SPCS2 – Signal peptidase complex subunit 2, Canis lupus

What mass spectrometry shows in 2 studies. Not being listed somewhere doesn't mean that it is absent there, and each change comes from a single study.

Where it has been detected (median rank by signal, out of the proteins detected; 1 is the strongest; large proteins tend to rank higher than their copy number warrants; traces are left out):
  endothelial colony-forming cells — #1500 of 7200 (1 study)

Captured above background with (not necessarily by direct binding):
  claudin 1 pull-down vs GFP alone, in anti-GFP pull-downs from MDCK-C7 cells expressing tagged human claudins or GFP: 2.2x (n=4)
  claudin 14 pull-down vs GFP alone, in anti-GFP pull-downs from MDCK-C7 cells expressing tagged human claudins or GFP: 2.1x (n=4)
  claudin 15 pull-down vs GFP alone, in anti-GFP pull-downs from MDCK-C7 cells expressing tagged human claudins or GFP: 2.3x (n=4)
  claudin 18.1 pull-down vs GFP alone, in anti-GFP pull-downs from MDCK-C7 cells expressing tagged human claudins or GFP: 2.2x (n=4); this study has 4 more such comparisons